Staphylococcus aureus SAUSA300_2299 – Multidrug resistance protein A, drug resistance transporter [A0A0H2XF16]

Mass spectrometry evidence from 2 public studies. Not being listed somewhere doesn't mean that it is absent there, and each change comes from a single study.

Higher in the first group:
• 6 µM L15 (5 h) vs DMSO, in Staphylococcus aureus USA300 Lac (JE2) cells: 1.8× (n=4)

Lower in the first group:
• 6 h vs 3 h of growth, in cells of Staphylococcus aureus USA300 LAC grown in TSB: 1.6× (n=4)
• 16 h vs 3 h of growth, in cells of Staphylococcus aureus USA300 LAC grown in TSB: 2.8× (n=4)
• 6 h vs 3 h of growth, in secreted proteins from Staphylococcus aureus USA300 LAC cultures grown in TSB: 2.3× (n=4)
• 16 h vs 3 h of growth, in secreted proteins from Staphylococcus aureus USA300 LAC cultures grown in TSB: 3.1× (n=4)